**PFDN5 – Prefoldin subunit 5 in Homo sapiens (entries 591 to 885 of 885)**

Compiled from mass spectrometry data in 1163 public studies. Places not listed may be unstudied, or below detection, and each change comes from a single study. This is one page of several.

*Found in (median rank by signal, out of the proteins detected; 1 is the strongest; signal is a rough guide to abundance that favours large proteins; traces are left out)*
brain  #2300 of 5100 (3 studies, 1300 to 3400)
lung  #2200 of 4700 (7 studies, 1300 to 3900)
MEG-01 cells  #2700 of 7300 (2 studies, 790 to 4700)
glioblastoma tumor  #1800 of 3100 (1 study)
sensorimotor cortex  #1800 of 3200 (1 study)
SW480 and SW620 cells  #1900 of 3700 (1 study)
umbilical cord blood  #1500 of 2200 (1 study)
pancreatic neuroendocrine neoplasm  #2700 of 7000 (1 study)
pancreatic islets  #2300 of 5200 (2 studies, 2100 to 2600)
D283 Med cells  #3200 of 9600 (1 study)
placental villi (Homo sapiens with Zika virus)  #1800 of 3200 (1 study)
kidney  #1800 of 3000 (2 studies, 1200 to 2400)
neutrophils  #1800 of 2900 (5 studies, 380 to 2100)
substantia nigra  #2300 of 4800 (3 studies, 730 to 3000)
urothelial tumor cells  #2000 of 3700 (1 study)
anus  #1700 of 2600 (1 study)
pelvis bone marrow  #2400 of 5500 (1 study)
hepatic stellate cells  #2600 of 6400 (1 study)
adrenal gland  #2500 of 5600 (2 studies, 2000 to 2900)
Patu-T cells  #1700 of 2800 (1 study)
fibroblasts (Homo sapiens with Murine respirovirus)  #2800 of 7300 (1 study)
skin  #2000 of 3600 (6 studies, 1400 to 2900)
vertebra bone marrow  #2500 of 5400 (1 study)
organotypic epidermis  #2700 of 6700 (1 study)
alveolar type 2 epithelial cells  #1700 of 2600 (1 study)
hepatocytes  #2100 of 3900 (4 studies, 2000 to 3600)
SK-MEL-147 cells  #3000 of 8000 (1 study)
urothelial tumoroids  #2100 of 3800 (1 study)
soleus muscle  #2600 of 5800 (1 study)
colon mucosa  #2100 of 3700 (4 studies, 1500 to 2600)
NCI-H1975 cells  #3000 of 7900 (1 study)
hESC-derived organoids  #2900 of 7200 (1 study)
trophectoderm stem cells  #1900 of 3000 (1 study)
BLM cells  #3000 of 7700 (1 study)
pancreas  #2700 of 6300 (2 studies, 2600 to 2900)
diffuse intrinsic pontine glioma cells  #1800 of 2600 (1 study)
fibroblasts  #2900 of 7000 (4 studies, 1600 to 3900)
cerebellum  #2100 of 3500 (4 studies, 1100 to 2400)
HCCLM3 cells  #2700 of 5800 (1 study)
kidney tubulointerstitium  #2900 of 6800 (1 study)
CD4+ CAR-T cells  #2500 of 5100 (1 study)
exocrine pancreas  #2700 of 5800 (2 studies, 2600 to 2800)
RH36 cells  #2300 of 4300 (1 study)
bone marrow stromal stem cells  #2200 of 3700 (1 study)
brown adipocytes  #2000 of 3100 (1 study)
bile duct  #2400 of 4600 (1 study)
MFM223 and MDA-MB-231 cells  #3000 of 6900 (1 study)
LGG275 astrocytoma cells  #2600 of 5300 (1 study)
ERα-CALUX cells  #2500 of 4700 (1 study)
C3A cells  #2100 of 3400 (1 study)
peripheral blood AML blasts  #2700 of 5500 (1 study)
NCI-H929 cells  #3400 of 8500 (1 study)
451Lu cells  #2300 of 4000 (1 study)
pancreatic cancer cells  #3100 of 7000 (2 studies, 2200 to 4100)
temporal cortex  #2600 of 4800 (2 studies, 2300 to 2900)
K029A cells  #3100 of 6600 (1 study)
UPMD2 cells  #2100 of 3200 (1 study)
SCC-25 cells  #2100 of 3300 (1 study)
HSMM-C3 cells  #2400 of 4100 (1 study)
lung tumor  #2600 of 4700 (3 studies, 1900 to 3000)
kidney cortex  #3000 of 6200 (1 study)
blood neutrophils  #2400 of 4100 (5 studies, 1900 to 2800)
BT-549 cells  #3000 of 5900 (4 studies, 840 to 4200)
liver metastasis  #3200 of 7000 (1 study)
peripheral blood mononuclear cells  #3000 of 5900 (5 studies, 1100 to 3400)
CuFi-5 cells  #2400 of 3700 (1 study)
CHME3 cells  #2400 of 3800 (1 study)
LNCaP AI cells  #3200 of 6700 (1 study)
spleen  #2300 of 3200 (1 study)
CD8+ CAR-T cells  #3200 of 6400 (1 study)
skull bone marrow  #2600 of 4300 (1 study)
ovarian carcinoma  #2700 of 4400 (1 study)
ARPE-19 cells  #3300 of 6600 (2 studies)
iPSC-derived astrocytes  #3400 of 6900 (3 studies, 1400 to 4000)
liver  #2800 of 4800 (12 studies, middle half 2500 to 3300)
dermal lymphatic endothelial cells  #2800 of 4600 (1 study)
hepatocyte spheroids  #2500 of 3700 (1 study)
pheochromocytoma cells  #2500 of 3600 (1 study)
iPSC-derived microglia  #3400 of 6700 (2 studies, 1900 to 4800)
OKF6/TERT1 cells  #2700 of 4100 (1 study)
JJN-3 cells  #3800 of 8400 (1 study)
Huh7 cells (Homo sapiens with SARS coronavirus)  #3400 of 6500 (1 study)
pericytes (Homo sapiens with Human immunodeficiency virus 1 with Severe acute respiratory syndrome coronavirus 2)  #3400 of 6500 (1 study)
KBM-7 cells  #3700 of 7500 (1 study)
T2 cells  #2900 of 4700 (1 study)
Hs 578T cells  #3200 of 5500 (1 study)
exocrine pancreas parenchyma  #3400 of 5900 (1 study)
KM12 cells  #3600 of 6700 (1 study)
proximal tubular epithelial cells  #3600 of 6400 (1 study)
Huh7 cells (Homo sapiens with MERS coronavirus)  #3700 of 6900 (1 study)
mammary epithelial and breast cancer cell lines  #2900 of 4300 (1 study)
sperm  #3700 of 6800 (2 studies, 3300 to 4000)
intestinal organoid monolayers (Homo sapiens with microbial community)  #3600 of 6300 (1 study)
craniopharyngioma  #3300 of 5300 (1 study)
pericytes (Homo sapiens with Severe acute respiratory syndrome coronavirus 2)  #3800 of 6500 (1 study)
colorectal adenoma  #3700 of 6300 (2 studies, 2800 to 4700)
pancreatic stroma  #3400 of 5300 (1 study)
patient-derived tumoroids  #3800 of 6600 (1 study)
pericytes  #3800 of 6500 (1 study)
cultured adipocytes  #3800 of 6000 (1 study)
pleura  #3800 of 5500 (1 study)
placenta barrier model  #4300 of 7000 (1 study)
metastatic pancreatic ductal adenocarcinoma tumor  #4300 of 7000 (1 study)
trophectoderm-like cells  #4800 of 8600 (1 study)
microglia  #4400 of 7200 (1 study)
Flp-In T-REx 293 cells  #4700 of 8300 (1 study)
prostate cancer organoids  #4500 of 7100 (1 study)
thoracic aorta  #4600 of 6800 (1 study)
intestinal organoid monolayers  #4400 of 6300 (1 study)
osteosarcoma cells  #4800 of 7100 (1 study)

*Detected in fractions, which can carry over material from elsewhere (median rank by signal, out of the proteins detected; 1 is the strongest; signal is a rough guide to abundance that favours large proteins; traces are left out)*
NB-EBC1 cells, plasma membrane  #380 of 5000 (1 study)
LS1034 cells, culture medium  #440 of 5700 (1 study)
THP-1 cells, culture medium  #260 of 2000 (1 study)
MCF7 cells, cytosol  #190 of 810 (1 study)
MDA-MB-231 cells, cytosol  #470 of 4200 (1 study)
PANC-1 cells, culture medium  #390 of 2800 (1 study)
HEK293 cells, soluble fraction  #490 of 4300 (1 study)
neuroblastoma tumoroids, culture medium  #280 of 1200 (1 study)
SW480 cells, culture medium  #620 of 5100 (1 study)
NBL-S cells, plasma membrane  #600 of 4800 (1 study)
HEK293 cells, cytosol  #560 of 3500 (1 study)
HEK293 cells, culture medium  #500 of 2500 (1 study)
hippocampus, lysis buffer extract  #690 of 4300 (1 study)
HCT116 cells, culture medium  #530 of 2500 (1 study)
naive pluripotent stem cells, chromatin  #840 of 5600 (1 study)
brain microvascular endothelial cells, culture medium  #460 of 1700 (1 study)
apoptotic bodies, extracellular vesicles  #560 of 2200 (1 study)
lung cancer cell lines, culture medium  #760 of 4100 (1 study)
SK-N-BE(2)-C cells, plasma membrane  #830 of 4900 (1 study)
IMR-90 cells, soluble fraction  #1000 of 7100 (1 study)
BLaER1 cells, chromatin  #830 of 4800 (1 study)
WI-26 fibroblasts, culture medium  #540 of 2000 (1 study)
NGP cells, plasma membrane  #920 of 5500 (1 study)
U937 cells, culture medium  #610 of 2100 (1 study)
pancreatic ductal adenocarcinoma cells, secretome  #750 of 3100 (1 study)
NLF cells, plasma membrane  #900 of 4300 (1 study)
pancreatic cancer cell lines, culture medium  #880 of 4100 (1 study)
SH-SY5Y cells, plasma membrane  #950 of 4600 (1 study)
HCT116 cells, cytoplasm  #780 of 3000 (2 studies, 770 to 780)
colorectal cancer cell lines, culture medium  #910 of 4100 (1 study)
fetal cortex cerebroids, cellular CHAPS-soluble fraction  #750 of 2700 (1 study)
iPSC-derived astrocytes, culture medium  #820 of 3100 (1 study)
IMR-5 cells, plasma membrane  #980 of 4500 (1 study)
retina, lysis buffer extract  #980 of 4400 (1 study)
HEK293T cells, extracellular vesicles  #960 of 4200 (1 study)
BxPC-3 cells, culture medium  #760 of 2600 (1 study)
neuroblastoma xenograft, plasma membrane  #1000 of 4300 (1 study)
hippocampus, RIPA buffer extract  #1100 of 4200 (1 study)
iPSC-derived astrocytes, extracellular vesicles  #1000 of 3600 (1 study)
colorectal cancer organoids, culture medium  #1000 of 3700 (1 study)
engineered vascular tissue, soluble extract  #1600 of 8100 (1 study)
cancer-associated fibroblasts, culture medium  #1100 of 4100 (1 study)
retina, RIPA buffer extract  #1300 of 4600 (1 study)
fibroblasts, cytosol  #1500 of 6100 (1 study)
fibroblasts, cytosol (Homo sapiens with Murine respirovirus)  #1500 of 5900 (1 study)
spinal cord, synaptoneurosomes  #1600 of 5500 (1 study)

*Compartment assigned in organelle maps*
cytosol  U2OS cells, Flp-In 293 cells, HEK293 cells, SGBS preadipocytes, iNeurons, HaCaT cells, CFBE41o- cells, A549 cells

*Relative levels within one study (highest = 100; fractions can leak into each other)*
haematopoietic and lymphoid cancer cell lines 100, autonomic ganglia cancer cell lines 62, urinary tract cancer cells 60, thyroid cancer cells 58, down to pleura cancer cell lines 38
SUM149PT cells 100, MDA-MB-157 cells 86, BT-20 cells 82, HCC38 cells 78, down to CAL-51 cells 56
cortical neurons 100, neural progenitor cells 66, induced pluripotent stem cells 13
liver sinusoidal endothelial cells 100, hepatic stellate cells 63, Kupffer cells 27, hepatocytes 12
HT-29 cells 100, RKO cells 50, induced pluripotent stem cells 39
foreskin fibroblasts 100, embryonic stem cells 84, embryoid bodies 43
MM6 cells 100, UT-7 cells 82, PL-21 cells 79, SET-2 cells 73, down to KG-1a cells 35
COR-L24 cells 100, TT cells 67, KYSE-270 cells 54, SU.86.86 cells 42
HLE cells 100, SNU-387 cells 77, PH5CH hepatocytes 54, Huh7 cells 41, down to HepG2 cells 11
NCI-H2030 cells 100, NCI-H1975 cells 79, K562 cells 77, SK-MEL-147 cells 77, down to SK-MEL-2 cells 43
PANC-1 cells 100, Panc 10.05 cells 68, AsPC-1 cells 59, HPAC cells 58, down to MIA PaCa-2 cells 33
HLE cells 100, SNU-387 cells 77, PH5CH cells 53, Huh7 cells 41, down to HepG2 cells 11
PANC-1 cells 100, PANC-1 and stellate cell co-culture 90, pancreatic stellate cells 39
fractions of neural stem cells: cytosol 100, whole 74, nucleus 28
fractions of MDA-MB-231 cells: motile vesicles 100, blebbisomes 72, large extracellular vesicles 61, small extracellular vesicles 29

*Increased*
3D culture vs 2D adherent culture, control shGFP cells, in human A673 Ewing sarcoma cells: 1.5× (n=3)
EBV infection (2 days) vs uninfected, in primary B cells isolated from human peripheral blood and cultured: 1.4× (n=3)
EBV infection (4 days) vs uninfected, in primary B cells isolated from human peripheral blood and cultured: 1.6× (n=3)
EBV infection (7 days) vs uninfected, in primary B cells isolated from human peripheral blood and cultured: 1.6× (n=3)
SARS-CoV-2 infection (24 h) vs mock, in human Calu-3 cells: 1.5× (n=3)
day 43 vs day 0 of differentiation, in human cerebral organoids derived from stem cells: 1.5× (n=4)
day 70 vs day 0 of differentiation, in human cerebral organoids derived from stem cells: 1.6× (n=4)
day 120 vs day 0 of differentiation, in human cerebral organoids derived from stem cells: 1.6× (n=4)
colorectal cancer tumor vs adjacent normal tissue, in colon tissue from colorectal cancer patients: 1.6× (n=45)
embryoid bodies vs iPSCs, in embryoid bodies differentiated from human hi12 iPSCs vs human hi12 induced pluripotent stem cells: 1.6× (n=3)
CerS6-Flag transfection vs empty vector, in human HEK293T cells: 1.5× (n=4)
HNF4A DNA-binding domain deletion vs wild type, at day 16, in immature hepatocytes (day 16 of differentiation) derived from human embryonic stem cells: 1.9× (n=4)
Inflachromene (5 days) vs untreated, in proliferative early-passage human IMR90 lung fibroblasts: 2× (n=3)
day 1 vs day 0 of neuronal differentiation, in H9 human embryonic stem cells differentiating into induced neurons by NGN2 induction: 1.4× (n=2)
day 2 vs day 0 of neuronal differentiation, in H9 human embryonic stem cells differentiating into induced neurons by NGN2 induction: 1.6× (n=2)
day 4 vs day 0 of neuronal differentiation, in H9 human embryonic stem cells differentiating into induced neurons by NGN2 induction: 2× (n=2)
day 6 vs day 0 of neuronal differentiation, in H9 human embryonic stem cells differentiating into induced neurons by NGN2 induction: 2.6× (n=2); this study has 3 more such comparisons
9 days of differentiation vs undifferentiated iPSCs, in human iPSC-derived NGN2-induced glial-free excitatory neurons (igNeurons) differentiated from iPSCs: 2.4× (n=3)
day 40 neurons vs undifferentiated iPSCs, in human iPSC-derived NGN2-induced glial-free excitatory neurons (igNeurons) differentiated from iPSCs: 3.3× (n=3)
day 10 of neuronal differentiation vs undifferentiated iPSCs, in human KOLF2.1J iPSCs differentiated into neurons in culture: 2.3× (n=5)
day 28 of neuronal differentiation vs undifferentiated iPSCs, in human KOLF2.1J iPSCs differentiated into neurons in culture: 1.9× (n=5)
hepatocellular carcinoma tumor vs adjacent non-tumor tissue, in liver tissue from patients with hepatocellular carcinoma: 2.1× (n=124)
hepatocellular carcinoma tumor vs matched adjacent non-tumor tissue, in liver tissue of hepatocellular carcinoma patients: 1.7× (n=8)
lymphocyte-rich hepatocellular carcinoma vs adjacent normal tissue, in formalin-fixed paraffin-embedded liver tissue from patients with hepatocellular carcinoma: 2.2× (n=13)
lung adenocarcinoma vs matched adjacent normal lung, in surgically resected lung tissue from lung adenocarcinoma patients: 2.2× (n=22)
stimulation (anti-CD3/CD28, IL-12, IL-18, 18 h) vs IL-2 only, in IL-2 expanded human MAIT cells isolated from blood and cultured: 1.6× (n=4)
formalin-fixed paraffin-embedded vs fresh frozen preservation, in WHO grade I meningioma tumour tissue from patients: 2× (n=8)
PMA (96 h) vs untreated, in human MO3.13 oligodendroglial cell line: 1.6× (n=3)
CAF-induced MDSC vs immature dendritic cells, in monocyte-derived myeloid cells from healthy human blood donors: 1.6× (n=3)
IGF1 supplementation vs none, day 5 of differentiation, in primary human myotubes differentiated in culture from skeletal muscle myoblasts in serum-free medium: 1.6× (n=4)
neural progenitor cells vs pluripotent stem cells, in neural progenitor cells differentiated from human induced pluripotent stem cells vs human induced pluripotent stem cells: 4.4× (n=6)
olaparib plus abiraterone (24 h) vs untreated, in patient-derived organoids from metastatic prostate cancer (line B110L): 1.6× (n=2)
48 h after enzymatic dissociation vs undissociated monolayer, in human induced pluripotent stem cell-derived retinal pigment epithelium monolayers: 1.3× (n=3)
10 µM TBBPA vs DMSO (8 days), in in vitro differentiated human SGBS adipocytes: 2× (n=4)
10 µM TBBPS vs DMSO (8 days), in in vitro differentiated human SGBS adipocytes: 1.9× (n=4)
10 µM TCBPA vs DMSO (8 days), in in vitro differentiated human SGBS adipocytes: 1.5× (n=4)

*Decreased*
ITM2B knockdown vs control, in migrasomes purified from human 786-O renal carcinoma cells: 1.5× (n=3)
cysteine vs untreated, in human cultured cells: 1.6× (n=3)
conversion into adipocyte-like cells vs non-converted fibroblasts, in normal human dermal fibroblasts cultured in vitro: 1.5× (n=6)
rosiglitazone vs solvent control, in adipocytes differentiated in culture from stromal vascular fraction cells of human subcutaneous adipose tissue: 1.9× (n=7)
WEHI-092 (10 µM, 6 h) vs DMSO, in human DLD-1 colorectal cancer cells: 2.1× (n=5)
WEHI-092 (6 h) vs DMSO, in human DLD-1 colorectal adenocarcinoma cells: 2.1× (n=5)
embryoid body differentiation vs undifferentiated stem cells, in embryoid bodies differentiated from human HS980 embryonic stem cells vs human HS980 embryonic stem cells: 1.8× (n=3)
FLAG-UPF3A overexpression vs wild type, in human HEK293 cells: quantified only in wild type (n=4)
MRPS27 knockout vs wild type, in human HEK293 cells: 1.7× (n=4)
hypoxia (1% O2, 1 week) vs normoxia (21% O2), in human HEK293 wild-type cells: 1.5× (n=3)
chronic heat stress 39 °C for 1 day vs 37 °C, Hsp90α knockout, in human HEK293T cells: 1.5× (n=3)
chronic heat stress 39 °C for 1 day vs 37 °C, Hsp90β knockout, in human HEK293T cells: 1.6× (n=3)
DMAC1 knockout vs wild type, in human HEK293T cells: 1.7× (n=3)
NDUFAF4 knockout vs wild type, in human HEK293T cells: 1.6× (n=3)
ATP5PD knockout vs wild type, in human HEK293T cells: 2× (n=3)
day 12 of hepatogenic differentiation vs day 0 undifferentiated, in human induced pluripotent stem cells undergoing hepatogenic differentiation: 1.6× (n=4)
day 12 of HC3X differentiation vs day 0 undifferentiated, in human induced pluripotent stem cells undergoing hepatogenic differentiation: 1.8× (n=4)
day 20 of HC3X differentiation vs day 0 undifferentiated, in human induced pluripotent stem cells undergoing hepatogenic differentiation: 2.2× (n=4)
HNF4A SUMO consensus motif mutant (K365R, D367A) vs wild type, at day 9, in hepatic progenitor cells (day 9 of differentiation) derived from human embryonic stem cells: 1.9× (n=4)
simvastatin (25 µM, 48 h) vs vehicle control, in human HepG2 cells: 2.7× (n=3, technical repeats)
narciclasine (24 h) vs DMSO, in human HMC3 microglial cells: 1.9× (n=3)
Torin2 (24 h) vs DMSO, in human HMC3 microglial cells: 2× (n=3)
miR-940 overexpression vs control pre-miR transfection, in human HT-1080 fibrosarcoma cells: 1.7× (n=4)
aneurysm tissue without thrombus vs control aorta, in infrarenal abdominal aorta tissue from human adults: 1.8× (n=5)
day 7 of differentiation vs day 0 iPSCs, in human Ff-I01 iPSCs differentiated into hepatocyte-like cells in 2D culture: 1.8× (n=3)
day 9 of differentiation vs day 0 iPSCs, in human Ff-I01 iPSCs differentiated into hepatocyte-like cells in 2D culture: 1.3× (n=3)
day 11 of differentiation vs day 0 iPSCs, in human Ff-I01 iPSCs differentiated into hepatocyte-like cells in 2D culture: 1.8× (n=3)
day 13 of differentiation vs day 0 iPSCs, in human Ff-I01 iPSCs differentiated into hepatocyte-like cells in 2D culture: 2.3× (n=3); this study has 2 more such comparisons
differentiation day 4 (96 h) vs proliferating myoblasts (day -1), in immortalized human KM155C25 skeletal muscle satellite cells: 1.4× (n=3)
hepatocellular carcinoma vs intrahepatic cholangiocarcinoma on normal liver, in fresh-frozen tumour tissue from patients with liver or bile duct cancers: 2.2× (n=6)
LNCaP prostate cancer cells vs benign RWPE-1 cells, both in MEM, in human LNCaP prostate cancer cells vs human RWPE-1 benign prostate epithelial cells: 1.5× (n=3)
co-culture with MDA-MB-231 cells (24 h, Transwell) vs culture alone, in human MCF7 breast cancer cells: 1.3× (n=3)
co-culture with neural progenitor cells vs spheroids alone, in human MCF-7 breast cancer cells FACS-sorted from 3D spheroids: 1.6× (n=4)
palbociclib (7 days) vs DMSO, in serum-containing medium, in human MDA-MB-231 breast cancer cells: 1.4× (n=2)
day 10 vs day 1 of differentiation, without IGF1, in primary human myotubes differentiated in culture from skeletal muscle myoblasts in serum-free medium: 2.1× (n=4)
500 nM brequinar (7 days) vs DMSO, in human PaTu-8902 pancreatic cancer cells: 1.7× (n=3)
day 3 vs day 0 of neuronal induction, 2D culture, in human ReNcell neural stem cells differentiated into neurons: 1.4× (n=2)
day 8 vs day 0 of neuronal induction, 2D culture, in human ReNcell neural stem cells differentiated into neurons: 1.4× (n=2)
day 18 vs day 0 of neuronal induction, 2D culture, in human ReNcell neural stem cells differentiated into neurons: 1.7× (n=2)
day 3 vs day 0 of neuronal induction, 3D culture, in human ReNcell neural stem cells differentiated into neurons: 1.4× (n=2); this study has 2 more such comparisons
retinoic acid in 10% FBS for 6 days vs undifferentiated, in human SH-SY5Y neuroblastoma cells: 1.8× (n=3)
retinoic acid then retinoic acid plus TPA in 10% FBS for 6 days vs undifferentiated, in human SH-SY5Y neuroblastoma cells: 1.6× (n=3)
KSR1 knockout vs parental, in human SK-MEL-239 BRAF V600E melanoma cells: 1.5× (n=3)
FB23-2 (8 µM, 24 h) vs DMSO, in patient-derived SU-DIPGXIII diffuse midline glioma cells: 1.7× (n=3)
TNF plus Smac mimetic plus IDN-6556 (7 h) vs untreated, in culture supernatant of human U937 cells: 2.5× (n=4)
IDN-6556 added to TNF plus Smac mimetic (7 h), in culture supernatant of human U937 cells: 2.3× (n=4)

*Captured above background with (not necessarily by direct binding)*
RAF1 catalytic domain-TurboID vs GFP-TurboID, both amino acid starved for 30 min, in streptavidin pull-downs of biotinylated proteins from human cells with doxycycline-inducible TurboID fusions: 2.3× (n=3)
PIH1D1 BioID vs EGFP BioID, with FBS, in streptavidin pull-downs of BioID-labelled proteins from human Flp-In T-REx 293 cells: 7.3× (n=3)
PIH1D1 BioID vs EGFP BioID, starvation, in streptavidin pull-downs of BioID-labelled proteins from human Flp-In T-REx 293 cells: 15× (n=3)
UXT BioID vs EGFP BioID, with FBS, in streptavidin pull-downs of BioID-labelled proteins from human Flp-In T-REx 293 cells: 35× (n=3)
UXT BioID vs EGFP BioID, starvation, in streptavidin pull-downs of BioID-labelled proteins from human Flp-In T-REx 293 cells: 56× (n=3)
STG-p62 pull-down vs p62 knockout pull-down, in GFP-Trap pull-downs from the membranous fraction of human Hap1 cells: 2.1× (n=3)
SH-SZT2 pull-down (starved) vs SH-GFP pull-down, in anti-Strep pull-downs from human HEK293 Flp-In T-REx cells inducibly expressing SH-tagged bait: 8.3× (n=6)
anti-CCT3 IP vs mock IgG IP, cytoplasmic fraction, in pull-downs from the cytoplasmic fraction of DSP-crosslinked human HEK293-F cells: quantified only in cytoplasm CCT3 (n=4)
Halo-SAP25 1-200 pull-down vs Halo alone, in Halo-tag affinity purifications from transiently transfected human 293T cells: quantified only in SAP25 1-200 (n=2)
Halo-SAP25 del110-119 pull-down vs Halo alone, in Halo-tag affinity purifications from transiently transfected human 293T cells: quantified only in SAP25 del110-119 (n=3)
Halo-SAP25 del21-40 pull-down vs Halo alone, in Halo-tag affinity purifications from transiently transfected human 293T cells: quantified only in SAP25 del21-40 (n=3)
Halo-SAP25 LL149-150AA pull-down vs Halo alone, in Halo-tag affinity purifications from transiently transfected human 293T cells: quantified only in SAP25 LL149-150AA (n=3)
ASDURF-FLAG pull-down vs empty FLAG vector, in anti-FLAG pull-downs from human HEK293T cells: quantified only in ASDURF-FLAG (n=3)
PSMC2-BirA* pull-down vs BirA* alone, in streptavidin pull-downs from human HEK293T (Flp-In T-REx 293) cells with tetracycline-induced expression of the biotin ligase BirA*, grown with biotin: 5.2× (n=4)
FLAG-TRAF7 WD40 pull-down vs empty FLAG vector, with Tri1 1-128-Strep co-expressed, in anti-FLAG pull-downs from human HEK293T cells co-expressing Tri1 residues 1-128-Strep: quantified only in WD40 bait, Tri1 1-128 (n=3)
POU5F1B-HA pull-down vs GFP control, in anti-HA pull-downs from human HT29 colorectal cancer cells with doxycycline-induced transgene: 5.4× (n=3)
GFP-WDR34 full-length pull-down vs GFP alone, in anti-GFP pull-downs from human hTERT-RPE1 WDR34-knockout cells stably expressing GFP-tagged proteins: 3.1× (n=2)
GFP-WDR34 wild type pull-down vs GFP alone, in GFP-trap pull-downs from human RPE1 WDR34-knockout cells stably expressing GFP-tagged proteins, after DSP cross-linking: 2.1× (n=3)
GFP-WDR34 wild type pull-down vs GFP alone, in GFP-Trap pull-downs from human RPE1 WDR34 knockout cells stably expressing GFP-tagged proteins: 2.4× (n=2)
Flag-Tet2CD pull-down vs empty vector pull-down, in anti-FLAG pull-downs from human SW620 colon cancer cells: quantified only in SW620 Tet2CD (n=3, technical repeats)
GFP-VPS4a pull-down vs GFP control pull-down, in anti-GFP pull-downs from human U2OS cells: 3.4× (n=3)
FRS2-APEX2 pull-down vs FRS2-mNeonGreen no-APEX control, in serum-free medium, in streptavidin pull-downs of biotin-phenol-labeled proteins from human UW228 medulloblastoma cells expressing FRS2 fusions: quantified only in APEX2 serum-free (n=3)

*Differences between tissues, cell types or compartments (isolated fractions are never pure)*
immune-enriched vs tumor-enriched cellular neighborhood, in archival FFPE triple-negative breast cancer tissue, laser-microdissected cellular neighborhoods: 2.4× lower (n=4)
CAF secretome vs colorectal cancer cell secretome, in Homo sapiens culture medium: 1.3× lower (n=9)
nucleus vs cytosol, resting cells, in Homo sapiens CD4+ T cells: 5.2× lower (n=3)
membrane/organelle fraction vs cytosol, resting cells, in Homo sapiens CD4+ T cells: 3.7× lower (n=3)
nucleus vs cytoplasm in mock-infected cells, in Homo sapiens cultured cells: 6.7× lower (n=4)
foreskin fibroblasts vs H9 embryonic stem cells, in Homo sapiens: 1.4× higher (n=3)
hepatic stellate cells vs hepatocytes, in Homo sapiens: 5.8× higher (n=3)
HepG2 cells vs PH5CH hepatocytes, in Homo sapiens: 5× lower (n=3)
HT-29 cells vs iPSCs, in Homo sapiens: 2.5× higher (n=3)
liver sinusoidal endothelial cells vs hepatocytes, in Homo sapiens: 8.1× higher (n=3)
MoVes vs small EVs, in extracellular vesicles from human MDA-MB-231 breast cancer cells: 3.5× higher (n=3)
nucleus vs whole cell input, in human neural stem cells: 2.7× lower (n=4)
nucleus vs cytosol, in human neural stem cells: 3.6× lower (n=4)
hSYN1::dTomato+ neurons vs SOX2::EGFP+ progenitors at day 90, in Homo sapiens: 1.3× higher (n=3)
PC3 vs 22RV1 cells, both vehicle controls in full medium, in Homo sapiens: 2.6× lower (n=2)
SCC-25 cells vs HSC-6 cells, in Homo sapiens: 1.7× lower (n=3)
skull vs pelvis, in Homo sapiens: 1.7× higher (n=15)

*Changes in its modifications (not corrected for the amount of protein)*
K124 acetylation (Q99471): HDAC3 knockout with catalytically inactive HDAC3 vs wild type, in human HAP1 cells: 1.4× lower (n=3)
K42 acetylation (Q99471): HDAC3 knockout with catalytically inactive HDAC3 vs wild type, in human HAP1 cells: 1.4× lower (n=3)